**Tight junction protein ZO-3 (TJP3) in Homo sapiens**

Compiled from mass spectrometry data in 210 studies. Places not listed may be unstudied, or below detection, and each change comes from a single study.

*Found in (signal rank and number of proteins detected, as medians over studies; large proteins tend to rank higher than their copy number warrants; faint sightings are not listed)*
- small airway  #560 of 2600 (1 study)
- intestine  #660 of 2600 (1 study)
- lung airway cells  #500 of 1500 (1 study)
- colon goblet cells  #1300 of 6800 (1 study)
- honeycomb cyst airway  #1000 of 3500 (1 study)
- nasal epithelium ALI culture  #1200 of 4300 (1 study)
- nasal epithelium ALI culture (Homo sapiens with Severe acute respiratory syndrome coronavirus 2)  #1200 of 4300 (1 study)
- LNCaP AI cells  #1600 of 6700 (1 study)
- intestinal organoid monolayers (Homo sapiens with microbial community)  #1600 of 6300 (1 study)
- prostate cancer organoids  #1800 of 7100 (1 study)
- Ishikawa cells  #1800 of 6800 (1 study)
- enteroids  #1700 of 6300 (1 study)
- pancreas  #1600 of 5400 (2 studies, 1500 to 1700)
- colon organoids  #1700 of 5400 (2 studies, 1300 to 2000)
- pancreatic stroma  #1700 of 5300 (1 study)
- tear fluid  #1400 of 3100 (4 studies, 1100 to 2000)
- adrenal gland  #2000 of 6300 (1 study)
- intestinal epithelial cell monolayers  #1900 of 5500 (1 study)
- RERF-LC-KJ cells  #1500 of 3300 (1 study)
- T47D cells  #1900 of 5200 (6 studies, 1800 to 2600)
- MDA-MB-468 cells  #2200 of 6700 (3 studies, 1900 to 2600)
- exocrine pancreas parenchyma  #2100 of 5900 (1 study)
- jejunal mucosa  #2200 of 6400 (1 study)
- BT-20 cells  #2100 of 6000 (2 studies, 1800 to 2500)
- bronchial epithelial cells  #1700 of 3700 (1 study)
- kidney tubules  #2000 of 5000 (1 study)
- pancreatic islets  #1900 of 4700 (1 study)
- liver spheroids  #2200 of 5900 (1 study)
- jejunal enterocytes  #2300 of 6200 (1 study)
- jejunal enteroids  #2400 of 6700 (1 study)
- LS180 cells  #3000 of 11000 (1 study)
- esophagus  #2300 of 5800 (3 studies, 1700 to 2700)
- 22Rv1 cells  #2300 of 6000 (3 studies, 1800 to 3300)
- colorectal cancer organoids  #2400 of 6200 (3 studies, 1400 to 3100)
- A549-hACE2 cells  #2500 of 6700 (1 study)
- MCF7 and T47D cells  #2700 of 7400 (1 study)
- Hs 578T cells  #2300 of 5500 (1 study)
- A549-hACE2 cells (Homo sapiens with Severe acute respiratory syndrome coronavirus 2)  #2600 of 6700 (1 study)
- hepatocytes  #2300 of 5100 (3 studies, 2100 to 2400)
- BT-474 cells  #2500 of 5800 (4 studies, 1900 to 4200)
- Capan-2 cells  #2300 of 4900 (1 study)
- KM12 cells  #2600 of 6700 (1 study)
- HPAF-II cells  #2300 of 4900 (1 study)
- prostate cancer cells  #3200 of 9600 (1 study)
- KM12L4a cells  #2500 of 5600 (1 study)
- transplanted colon organoids  #2300 of 4700 (1 study)
- low-grade serous ovarian carcinoma cell lines  #2500 of 5500 (1 study)
- MCF-7 cells  #2800 of 6700 (18 studies, middle half 2500 to 3300)
- mammary xenograft tumor (Homo sapiens with Mus musculus)  #3100 of 8300 (1 study)
- patient-derived tumoroids  #2800 of 6600 (1 study)
- tumor  #2700 of 6200 (1 study)
- lung  #3400 of 9800 (2 studies, 3200 to 3600)
- colon mucosa  #2300 of 4600 (2 studies, 1800 to 2900)
- trophectoderm-like cells  #3200 of 8600 (1 study)
- colorectal tumor  #3100 of 8000 (2 studies, 2500 to 3700)
- pancreatic cancer cell lines  #2100 of 3500 (1 study)
- Caco-2 cells (Homo sapiens with Severe acute respiratory syndrome coronavirus 2)  #2500 of 5100 (4 studies, 1100 to 3700)
- SW1463 cells  #3300 of 8600 (1 study)
- Huh7 cells (Homo sapiens with SARS coronavirus)  #2900 of 6500 (1 study)
- Huh7 cells (Homo sapiens with MERS coronavirus)  #3100 of 6900 (1 study)
- H441 cells  #3300 of 7700 (2 studies, 3000 to 3600)
- MCF7-TR cells  #2100 of 3100 (1 study)
- Calu-3 cells  #3200 of 7400 (2 studies, 3100 to 3400)
- Caco-2 cells  #2900 of 6000 (4 studies, 1600 to 3700)
- colon  #2500 of 4400 (5 studies, 1700 to 2700)
- ovarian carcinoma  #2500 of 4400 (1 study)
- NCI-H1568 cells  #3200 of 7200 (1 study)
- SK-BR-3 cells  #2900 of 5700 (2 studies, 2100 to 3700)
- Calu-3 cells (Homo sapiens with Severe acute respiratory syndrome coronavirus 2)  #3400 of 7400 (3 studies, 3300 to 3500)
- AsPC-1 cells  #3200 of 6700 (1 study)
- HT-29 cells  #3600 of 8300 (4 studies, 3000 to 5000)
- Panc 10.05 cells  #3000 of 5500 (1 study)
- exocrine pancreas  #3300 of 6700 (1 study)
- LS174T cells  #3100 of 6000 (1 study)
- choroid plexus organoids  #3200 of 6300 (1 study)
- placenta barrier model  #3500 of 7000 (1 study)
- colorectal adenoma  #3000 of 5200 (2 studies, 3000 to 3100)
- OE33 cells  #2500 of 3700 (1 study)
- bronchoalveolar lavage fluid  #2900 of 4600 (1 study)
- liver  #3100 of 5300 (3 studies, 3100 to 4000)
- skin organoid epidermis  #3600 of 7100 (1 study)
- breast tumor  #3300 of 5800 (2 studies, 3100 to 3400)
- metastatic pancreatic ductal adenocarcinoma tumor  #3600 of 7000 (1 study)
- organotypic epidermis  #3600 of 6700 (1 study)
- iPSC-derived retinal pigment epithelium  #3800 of 7600 (1 study)
- rectal cancer  #2800 of 4000 (1 study)
- kidney cortex  #3500 of 6200 (1 study)
- GP2d cells  #3500 of 6200 (1 study)
- HCT116 cells  #3700 of 6700 (12 studies, middle half 2900 to 4600)
- hESC-derived organoids  #3900 of 7200 (1 study)
- liver metastasis  #3900 of 7000 (1 study)
- trophoblast stem cells  #3400 of 5200 (2 studies, 2700 to 4000)
- colon cancer cells  #3700 of 6100 (1 study)
- kidney tubulointerstitium  #3900 of 6800 (1 study)
- BT-549 cells  #3700 of 5900 (2 studies, 3100 to 4200)
- breast  #4100 of 7300 (1 study)
- SU.86.86 cells  #4300 of 7900 (1 study)
- DLD-1 cells  #4300 of 7800 (4 studies, 1700 to 5200)
- Huh7 cells  #4200 of 7300 (4 studies, 3100 to 5900)
- EBC-1 cells  #4200 of 7100 (1 study)
- OVCAR-3 cells  #4600 of 8700 (2 studies)
- induced pluripotent stem cells  #4700 of 8800 (4 studies, 3400 to 6100)
- HaCaT cells (Homo sapiens with Human alphaherpesvirus 1)  #4100 of 6600 (1 study)
- MCF10A cells  #4300 of 7300 (4 studies, 3700 to 6000)
- bronchial epithelial cells (Homo sapiens with Severe acute respiratory syndrome coronavirus 2)  #3700 of 5400 (1 study)
- ovarian tumor  #4400 of 7300 (3 studies, 2800 to 5500)
- Merkel cell carcinoma xenograft tumor (Homo sapiens with Mus musculus)  #5300 of 11000 (1 study)
- OV231 cells  #4400 of 7200 (1 study)
- KM12SM cells  #4300 of 6700 (1 study)
- HaCaT cells  #4800 of 8400 (3 studies, 4200 to 5300)
- A549-ACE2 cells (Homo sapiens with Severe acute respiratory syndrome coronavirus 2)  #4200 of 6300 (1 study)
- gastric cancer cell lines  #4600 of 7500 (1 study)
- LS1034 cells  #4700 of 7900 (1 study)
- A549-ACE2 cells  #4200 of 6300 (1 study)
- HepG2 cells  #4600 of 7300 (3 studies, 3400 to 4900)
- A549 cells  #4700 of 7500 (7 studies, 3300 to 5600)
- retinal pigment epithelium  #4800 of 7100 (1 study)
- NCI-H2030 cells  #5100 of 7900 (1 study)
- foreskin fibroblasts  #5400 of 9000 (1 study)
- embryonic stem cells  #5200 of 8100 (2 studies, 4800 to 5600)
- A549 cells (Homo sapiens with Influenza A virus)  #5600 of 8800 (2 studies, 5300 to 5900)
- embryoid bodies  #6000 of 9500 (1 study)
- SNU-C5 cells (Homo sapiens with Escherichia coli)  #6000 of 9100 (1 study)
- iPSC-derived cardiomyocytes  #6700 of 11000 (1 study)
- 1321N1 cells  #7600 of 11000 (1 study)

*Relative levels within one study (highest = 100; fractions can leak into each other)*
- endometrium cancer cell lines 100, large intestine cancer cell lines 80, prostate cancer cell lines 60, breast cancer cell lines 56, down to autonomic ganglia cancer cell lines 5
- HCC1419 cells 100, T47D cells 69, MCF7 cells 59, HCC1143 cells 47, down to SUM149PT cells 27
- HCC1937 cells 100, SUM185PE cells 87, MDA-MB-468 cells 80, MDA-MB-453 cells 76, down to BT-549 cells 37
- hepatocytes 100
- HT-29 cells 100, induced pluripotent stem cells 37, RKO cells 14
- SU.86.86 cells 100, TT cells 21, COR-L24 cells 7
- MCF7 cells 100, NCI-H2030 cells 37, A431 cells 6
- AsPC-1 cells 100, Panc 10.05 cells 99, HPAC cells 39, SW1990 cells 18
- fractions of neural stem cells: nucleus 100, whole 49, cytosol 38

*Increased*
- surgically resected breast tissue from patients with triple-negative breast cancer; triple-negative breast tumor vs matched adjacent non-tumor tissue: 1.8-fold (n=9)
- primary normal human bronchial epithelial cells (NHBE) grown in culture; SARS-CoV infection vs mock, both vehicle-treated: 2.7-fold (n=6)
- primary normal human bronchial epithelial cells (NHBE) grown in culture; SARS-CoV-2 infection vs mock, both vehicle-treated: 3.1-fold (n=6)
- differentiated epithelial cells of human colon organoids grown in vitro vs stem cells of human colon organoids grown in vitro; differentiated cells vs stem cells: 1.7-fold (n=3)
- embryoid bodies differentiated from human HS980 embryonic stem cells vs human HS980 embryonic stem cells; embryoid body differentiation vs undifferentiated stem cells: 1.6-fold (n=3)
- microdissected parenchymal regions of pancreas from pancreatic ductal adenocarcinoma patients; neoplastic parenchyma vs histologically healthy acinar parenchyma: 2.1-fold (n=9)
- patient-derived GNS166 glioma stem cells cultured as adherent neural stem cell cultures; 5 µM FRB44 vs untreated: quantified only in FRB44 (n=4)
- human HCT116 colon cancer cells; 40 µM berberine vs DMSO control: 2.4-fold (n=3, technical repeats)
- 3D spheroids of primary human hepatocytes; serum-free substitute vs fetal bovine serum at seeding, 1 week culture: 1.5-fold (n=4)
- human HT29 colorectal cancer cells; PHD2 and GSTP1 double knockout vs control: 2-fold (n=3)
- human Huh7 cells; 10 µM DUBTAC A1 (48 h) vs DMSO: 1.6-fold (n=3)
- induced hepatocytes differentiated from human iPSCs in culture vs human induced pluripotent stem cells; induced hepatocytes vs iPSCs, both control: 2.2-fold (n=5)
- human induced pluripotent stem cells 201B7 vs human dermal fibroblasts HDF1388 in culture; iPSC 201B7 vs parental dermal fibroblasts: 1.7-fold (n=3)
- human Ff-I01 iPSCs differentiated into hepatocyte-like cells in 2D culture; day 11 of differentiation vs day 0 iPSCs: 1.5-fold (n=3)
- human Ff-I01 iPSCs differentiated into hepatocyte-like cells in 2D culture; day 13 of differentiation vs day 0 iPSCs: 2.6-fold (n=3)
- human Ff-I01 iPSCs differentiated into hepatocyte-like cells in 2D culture; day 17 of differentiation vs day 0 iPSCs: 6.8-fold (n=2)
- human Ff-I01 iPSCs differentiated into hepatocyte-like cells in 2D culture; day 21 of differentiation vs day 0 iPSCs: 3.9-fold (n=3)
- human jejunal enteroids derived from adult stem cells; basal-out suspension culture vs Matrigel culture, both in differentiation medium for 6 days: 2.4-fold (n=4)
- human jejunal enteroids derived from adult stem cells; apical-out suspension culture vs Matrigel culture, both in differentiation medium for 6 days: 3.5-fold (n=4)
- human LNCaP cells grown in charcoal-stripped serum medium; 10 nM R1881 vs ethanol vehicle: 2.8-fold (n=3)
- human NCI-H510 small cell lung cancer cells with doxycycline-inducible ONECUT2; ONECUT2 induction with doxycycline vs uninduced: 3.6-fold (n=4)
- human OE33 oesophageal adenocarcinoma cells; radioresistant OE33R vs parental radiosensitive OE33P: 3.8-fold (n=4)
- pancreatic cells differentiated in vitro from human embryonic stem cell line HUES8; day 59 duct-like organoids vs day 13 pancreatic progenitors: 1.6-fold (n=3)
- human PaTu-8902 pancreatic cancer cells; 500 nM brequinar (7 days) vs DMSO: 1.4-fold (n=3)
- human PaTu-8902 pancreatic cancer cells; 5 uM brequinar (7 days) vs DMSO: 1.6-fold (n=3)
- human naive pluripotent stem cells differentiated in 2D culture toward trophectoderm; 2% DMSO vs N2B27 medium without DMSO: 1.7-fold

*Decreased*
- primary normal human bronchial epithelial cells (NHBE) grown in culture; DZNep vs vehicle, SARS-CoV-2 infected: 2.2-fold (n=6)
- colorectal adenocarcinoma tissue of colorectal cancer patients vs colonic mucosa of colorectal cancer patients; colorectal adenocarcinoma vs matched benign colonic mucosa: 1.5-fold (n=15)
- 10-week cortical organoids differentiated from human induced pluripotent stem cells vs human induced pluripotent stem cells (UCLiOO017-A-1 line); cortical organoids (IDMA medium) vs undifferentiated iPSCs: quantified only in iPSC (n=3)
- cultured human cells; covalent PIN1 inhibitor CL41 vs DMSO: 1.4-fold (n=2)
- cultured human cells; covalent PIN1 inhibitor CL71 vs DMSO: 1.3-fold (n=2)
- cultured human cells; covalent PIN1 inhibitor CL74 vs DMSO: 1.3-fold (n=2)
- laser-microdissected epithelial cells from human fallopian tube lesions and high-grade serous carcinoma; invasive carcinoma vs FOXJ1-negative epithelium: 2.5-fold (n=6)
- human HCC827 lung adenocarcinoma cells; gefitinib-resistant HCC827/GR vs parental HCC827: 220-fold (n=3)
- human HCT-116 colon cancer cells; CB039 (24 h) vs DMSO: 1.7-fold (n=4)
- human HCT-116 colon cancer cells; CB093 (24 h) vs DMSO: 1.5-fold (n=4)
- human HepG2 cells; PRMT6 knockout vs none, both in JMJD5 knockout cells: 1.9-fold (n=3)
- human iPSC-derived endothelial cells vs human induced pluripotent stem cells; iPSC-derived endothelial cells (day 21) vs undifferentiated iPSCs: quantified only in iPSC (n=3)
- human induced pluripotent stem cells differentiated into keratinocytes in culture; passage 0 vs day 17 of differentiation: 8-fold (n=5)
- human Ff-I01 iPSCs differentiated into hepatocyte-like cells in 2D culture; day 4 of differentiation vs day 0 iPSCs: 1.8-fold (n=2)
- human JMSU1 bladder cancer cells; erdafitinib-resistant vs parental: 2-fold (n=3)
- airway cells laser-microdissected from human lung tissue sections; fibrotic honeycomb airways vs non-fibrotic control airways: 2.3-fold (n=6)
- early-stage non-small cell lung cancer tumours; squamous cell carcinoma vs adenocarcinoma: 1.6-fold (n=32)
- early-stage non-small cell lung cancer tumours; large cell neuroendocrine carcinoma vs adenocarcinoma: 1.6-fold (n=10)
- FACS-sorted green-labelled human M1B26 cells (transformed MCF10A derivative) vs FACS-sorted red-labelled human MCF10A breast epithelial cells; transformed M1B26 cells vs MCF10A cells: 1.7-fold (n=5)
- human MCF7 breast cancer cells; long-term estrogen-deprived (LTED) vs parental, both serum-starved and unstimulated: 1.5-fold (n=3)
- human MCF7 breast cancer cells; long-term estrogen deprivation vs parental regular medium: 1.7-fold (n=3)
- human OV231 ovarian cancer cells; wheldone (1 µM, 24 h) vs DMSO: 1.8-fold (n=3)
- human induced pluripotent stem cell-derived retinal pigment epithelium monolayers; 48 h after enzymatic dissociation vs undissociated monolayer: 1.3-fold (n=3)
- human WERI-RB1 retinoblastoma cells; etoposide-resistant WERI-ETOR vs parental WERI-RB1: quantified only in WERI-RB1 (n=5)

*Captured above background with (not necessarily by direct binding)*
- anti-His pull-downs from human A549 lung carcinoma cells transfected with GFP-His-tagged constructs; NCAP-GFP-His pull-down vs GFP-His alone, both untreated: 5.2-fold (n=3)
- GFP-Trap pull-downs from human HEK293 cells overexpressing EGFP-tagged constructs; EGFP-MAST1 truncation mast27 pull-down vs EGFP alone: quantified only in MAST1 trunc 27 (n=3)
- GFP-Trap pull-downs from human HEK293 cells overexpressing EGFP-tagged constructs; EGFP-MAST1 truncation mast168 pull-down vs EGFP alone: quantified only in MAST1 trunc 168 (n=3)
- anti-MFN2 immunoprecipitations from human MShef11 embryonic stem cells vs anti-IgG control immunoprecipitations from human MShef11 embryonic stem cells; MFN2 pull-down vs IgG control pull-down, in wild-type cells: 3.6-fold (n=3)

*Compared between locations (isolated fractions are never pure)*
- Homo sapiens A549 cells; late vs early endosomes, infected without amphotericin B: 2.7-fold lower (n=3)
- Homo sapiens CD4+ T cells; membrane/organelle fraction vs cytosol, resting cells: 1.7-fold lower (n=3)
- laser-microdissected epithelial cells from human fallopian tube lesions and high-grade serous carcinoma; FOXJ1-positive vs FOXJ1-negative epithelium: 1.8-fold higher (n=25)
- Homo sapiens; hepatic stellate cells vs hepatocytes: quantified only in Hepatocytes (n=3)
- Homo sapiens; HT-29 cells vs iPSCs: 2.7-fold higher (n=3)
- human neural stem cells; nucleus vs whole cell input: 1.8-fold higher (n=4)
- human neural stem cells; nucleus vs cytosol: 2.2-fold higher (n=4)
- Homo sapiens; islets vs exocrine tissue, non-pregnant: 2.5-fold lower (n=6)

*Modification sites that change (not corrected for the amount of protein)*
- S112 phosphorylation (O95049): human D425 medulloblastoma cells; Prostetin (250 nM, 1 h) vs DMSO, both stimulated with bFGF: 1.3-fold higher (n=3)
- S112 phosphorylation (O95049): human NCI-H358 lung cancer cells; MRTX1257 (24 h) vs DMSO: 2.5-fold higher (n=4)
- S112 phosphorylation (O95049): human NCI-H358 lung cancer cells; MRTX1257 (72 h) vs DMSO: 1.5-fold higher (n=4)
- S112 phosphorylation (O95049): human MIA PaCa-2 pancreatic cancer cells; MRTX1257 (24 h) vs DMSO: 1.7-fold higher (n=4)
- S112 phosphorylation (O95049): human SW837 colorectal cancer cells; MRTX1257 (24 h) vs DMSO: 1.6-fold higher (n=4)
- S112 phosphorylation (O95049): human SW837 colorectal cancer cells; MRTX1257 (72 h) vs DMSO: 1.7-fold higher (n=4)
- S112 phosphorylation (O95049): orthotopic xenograft tumours of human HPAF-II pancreatic cancer cells in NSG mice; ETC-159 (56 h) vs vehicle: 2.2-fold higher (n=5)
- S164 phosphorylation (O95049): human NCI-H358 lung cancer cells; MRTX1257 (24 h) vs DMSO: 2.2-fold higher (n=4)
- S164 phosphorylation (O95049): human MIA PaCa-2 pancreatic cancer cells; MRTX1257 (24 h) vs DMSO: 1.5-fold higher (n=4)
- S164 phosphorylation (O95049): human OE19 oesophageal adenocarcinoma cells; lapatinib (24 h) vs DMSO: 1.6-fold higher (n=3)
- S164 phosphorylation (O95049): human pluripotent stem cells differentiating into cerebral organoids; 8 days vs 0 min of differentiation: 1.8-fold lower (n=4)
- S164 phosphorylation (O95049): human SW837 colorectal cancer cells; MRTX1257 (24 h) vs DMSO: 1.4-fold higher (n=4)
- S164 phosphorylation (O95049): human SW837 colorectal cancer cells; MRTX1257 (72 h) vs DMSO: 1.4-fold higher (n=4)
- S164 phosphorylation (O95049): orthotopic xenograft tumours of human HPAF-II pancreatic cancer cells in NSG mice; ETC-159 (56 h) vs vehicle: 1.5-fold higher (n=5)
- S203 phosphorylation (O95049): human NCI-H358 lung cancer cells; MRTX1257 (24 h) vs DMSO: 2.3-fold higher (n=4)
- S203 phosphorylation (O95049): human NCI-H358 lung cancer cells; MRTX1257 (72 h) vs DMSO: 1.6-fold higher (n=4)
- S203 phosphorylation (O95049): human pluripotent stem cells differentiating into cerebral organoids; 8 days vs 0 min of differentiation: 1.4-fold lower (n=4)
- S203 phosphorylation (O95049): human SW837 colorectal cancer cells; MRTX1257 (24 h) vs DMSO: 1.5-fold higher (n=4)
- S203 phosphorylation (O95049): human SW837 colorectal cancer cells; MRTX1257 (72 h) vs DMSO: 1.6-fold higher (n=4)
- S319 phosphorylation (O95049): human NCI-H358 lung cancer cells; MRTX1257 (24 h) vs DMSO: 1.9-fold higher (n=4)
- S319 phosphorylation (O95049): human OVCAR5 ovarian cancer cells; cisplatin for 24 h vs untreated, V5 control cells: 2.8-fold higher (n=4)
- S319 phosphorylation (O95049): human OVCAR5 ovarian cancer cells; cisplatin for 24 h vs untreated, V5-CT45 cells: 3.1-fold higher (n=4)
- S319 phosphorylation (O95049): human SW837 colorectal cancer cells; MRTX1257 (24 h) vs DMSO: 1.7-fold higher (n=4)
- S319 phosphorylation (O95049): human SW837 colorectal cancer cells; MRTX1257 (72 h) vs DMSO: 2.5-fold higher (n=4)
- S327 phosphorylation (O95049): human OVCAR5 ovarian cancer cells; cisplatin for 24 h vs untreated, V5-CT45 cells: 4.4-fold higher (n=4)
- S331 phosphorylation (O95049): human NCI-H358 lung cancer cells; MRTX1257 (24 h) vs DMSO: 1.5-fold higher (n=4)
- S331 phosphorylation (O95049): human HaCaT cells; 10% serum (10 min) vs untreated: 2.2-fold lower (n=4)
- S331 phosphorylation (O95049): human OVCAR5 ovarian cancer cells; cisplatin for 24 h vs untreated, V5 control cells: quantified only in V5 cisplatin 24h (n=4)
- S338 phosphorylation (O95049): human SW837 colorectal cancer cells; MRTX1257 (72 h) vs DMSO: 3.2-fold higher (n=4)
- S339 phosphorylation (O95049): human NCI-H358 lung cancer cells; MRTX1257 (24 h) vs DMSO: 2.7-fold higher (n=4)
- S346 phosphorylation (O95049): human NCI-H358 lung cancer cells; MRTX1257 (24 h) vs DMSO: 1.8-fold higher (n=4)
- S346 phosphorylation (O95049): human MIA PaCa-2 pancreatic cancer cells; MRTX1257 (24 h) vs DMSO: 1.4-fold higher (n=4)
- S346 phosphorylation (O95049): human pluripotent stem cells differentiating into cerebral organoids; 8 days vs 0 min of differentiation: 1.5-fold lower (n=4)
- S346 phosphorylation (O95049): human SW837 colorectal cancer cells; MRTX1257 (24 h) vs DMSO: 1.3-fold higher (n=4)
- S368 phosphorylation (O95049): human OVCAR5 ovarian cancer cells; cisplatin for 24 h vs untreated, V5 control cells: 4.1-fold higher (n=4)
- S368 phosphorylation (O95049): human OVCAR5 ovarian cancer cells; cisplatin for 24 h vs untreated, V5-CT45 cells: 6.1-fold higher (n=4)
- S371 phosphorylation (O95049): human NCI-H358 lung cancer cells; MRTX1257 (24 h) vs DMSO: 1.4-fold higher (n=4)
- S371 phosphorylation (O95049): human OVCAR5 ovarian cancer cells; cisplatin for 24 h vs untreated, V5 control cells: 1.7-fold higher (n=4)
- S378 phosphorylation (O95049): human NCI-H358 lung cancer cells; MRTX1257 (24 h) vs DMSO: 2-fold higher (n=4)
- S378 phosphorylation (O95049): human OVCAR5 ovarian cancer cells; cisplatin for 24 h vs untreated, V5 control cells: quantified only in V5 cisplatin 24h (n=4)
- S378 phosphorylation (O95049): human OVCAR5 ovarian cancer cells; cisplatin for 24 h vs untreated, V5-CT45 cells: quantified only in CT45 cisplatin 24h (n=4)
- S591 phosphorylation (O95049): human NCI-H358 lung cancer cells; MRTX1257 (24 h) vs DMSO: 2-fold higher (n=4)
- S591 phosphorylation (O95049): human Jurkat T cells; activation for 6 h vs unstimulated: 1.6-fold lower (n=3)
- S591 phosphorylation (O95049): human Jurkat T cells; activation for 18 h vs unstimulated: 2.1-fold lower (n=3)
- S591 phosphorylation (O95049): human MIA PaCa-2 pancreatic cancer cells; MRTX1257 (24 h) vs DMSO: 1.3-fold higher (n=4)
- S591 phosphorylation (O95049): human OE19 oesophageal adenocarcinoma cells; lapatinib (24 h) vs DMSO: 1.8-fold higher (n=3)
- S591 phosphorylation (O95049): human pluripotent stem cells differentiating into cerebral organoids; 8 days vs 0 min of differentiation: 1.6-fold lower (n=4)
- S591 phosphorylation (O95049): human SW837 colorectal cancer cells; MRTX1257 (24 h) vs DMSO: 1.3-fold higher (n=4)
- S591 phosphorylation (O95049): human SW837 colorectal cancer cells; MRTX1257 (72 h) vs DMSO: 1.4-fold higher (n=4)
- S856 phosphorylation (O95049): human NCI-H358 lung cancer cells; MRTX1257 (24 h) vs DMSO: 2.1-fold higher (n=4)
- S856 phosphorylation (O95049): human NCI-H358 lung cancer cells; MRTX1257 (72 h) vs DMSO: 2-fold higher (n=4)
- S856 phosphorylation (O95049): human HCT116 cells; Salmonella infection (30 min) vs uninfected: 2.7-fold lower (n=3)
- S856 phosphorylation (O95049): human OE19 oesophageal adenocarcinoma cells; lapatinib (24 h) vs DMSO: 6.3-fold lower (n=3)
- S856 phosphorylation (O95049): human OVCAR5 ovarian cancer cells; cisplatin for 24 h vs untreated, V5-CT45 cells: 3.2-fold higher (n=4)
- S856 phosphorylation (O95049): human pluripotent stem cells differentiating into cerebral organoids; 4 days vs 0 min of differentiation: 1.7-fold lower (n=4)
- S856 phosphorylation (O95049): human pluripotent stem cells differentiating into cerebral organoids; 8 days vs 0 min of differentiation: 2.6-fold lower (n=4)
- S856 phosphorylation (O95049): human SW837 colorectal cancer cells; MRTX1257 (24 h) vs DMSO: 1.6-fold higher (n=4)
- S856 phosphorylation (O95049): human SW837 colorectal cancer cells; MRTX1257 (72 h) vs DMSO: 1.9-fold higher (n=4)
- S906 phosphorylation (O95049): human SW837 colorectal cancer cells; MRTX1257 (72 h) vs DMSO: 1.5-fold higher (n=4)
- T344 phosphorylation (O95049): human OVCAR5 ovarian cancer cells; cisplatin for 24 h vs untreated, V5-CT45 cells: quantified only in CT45 cisplatin 24h (n=4)